Title: Mus musculus RING finger protein 112 (Rnf112) [Q96DY5]

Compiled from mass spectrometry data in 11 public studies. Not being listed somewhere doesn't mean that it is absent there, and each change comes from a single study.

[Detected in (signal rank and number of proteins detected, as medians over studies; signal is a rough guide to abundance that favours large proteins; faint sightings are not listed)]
- forearm bone  #430 of 6400 (1 study)
- femur  #430 of 6200 (1 study)
- pelvis  #610 of 6100 (1 study)
- cerebral cortex  #4000 of 8600 (1 study)
- striatum  #4000 of 7700 (2 studies, 3600 to 4400)
- hippocampus  #3900 of 6500 (3 studies, 2100 to 3900)
- thalamus  #4800 of 8800 (1 study)
- brain  #5100 of 9400 (3 studies, 1500 to 6100)

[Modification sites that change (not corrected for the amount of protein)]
- S395 phosphorylation (Q96DY5): cultured hippocampal neurons from mouse embryos (DIV21); high KCl (56 mM, 5 min) vs low KCl (5.6 mM, 5 min): 1.7× lower (n=4)